**Discs large MAGUK scaffold protein 1 (A0A0D9R8Q0), Chlorocebus sabaeus**

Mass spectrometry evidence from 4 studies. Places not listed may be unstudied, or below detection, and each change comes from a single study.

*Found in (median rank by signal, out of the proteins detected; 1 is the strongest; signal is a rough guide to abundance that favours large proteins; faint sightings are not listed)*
Vero E6 cells	#1400 of 5100 (2 studies, 1000 to 1700)
Vero E6 cells (Chlorocebus sabaeus with Severe acute respiratory syndrome coronavirus 2)	#1600 of 4400 (3 studies, 820 to 1900)
COS-7 cells	#2500 of 7900 (1 study)